**Staphylococcus aureus SAOUHSC_00903 Signal peptidase I [Q2FZT7]**

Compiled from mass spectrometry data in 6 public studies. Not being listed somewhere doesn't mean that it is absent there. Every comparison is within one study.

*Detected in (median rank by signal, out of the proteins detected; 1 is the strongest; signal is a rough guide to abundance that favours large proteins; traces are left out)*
- cultured cells	#350 of 1500 (6 studies, 200 to 510)

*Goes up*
- 3.13 µM I16 vs DMSO, exponential phase [Staphylococcus aureus NCTC 8325 cultures in exponential growth phase]: 1.5-fold (n=3)
- 3.13 µM I16 vs DMSO, stationary phase [Staphylococcus aureus NCTC 8325 cultures in stationary growth phase]: 1.7-fold (n=3)

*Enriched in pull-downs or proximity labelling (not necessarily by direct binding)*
- 3-005-P photoprobe pull-down vs DMSO [avidin pull-downs from Staphylococcus aureus NCTC 8325 cells]: 7.6-fold (n=3)